== anon-87Ab (LD21727p) in Drosophila melanogaster ==

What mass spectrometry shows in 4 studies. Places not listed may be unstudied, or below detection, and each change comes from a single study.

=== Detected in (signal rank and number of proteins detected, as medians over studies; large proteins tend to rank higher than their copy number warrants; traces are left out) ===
embryo  no. 740 of 1600 (1 study)
testis  no. 2100 of 5700 (1 study)
S2R+ cells  no. 2000 of 4200 (1 study)

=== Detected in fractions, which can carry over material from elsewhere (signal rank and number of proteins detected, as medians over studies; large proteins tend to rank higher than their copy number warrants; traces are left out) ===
Kc167 cells, nucleus  no. 830 of 3600 (1 study)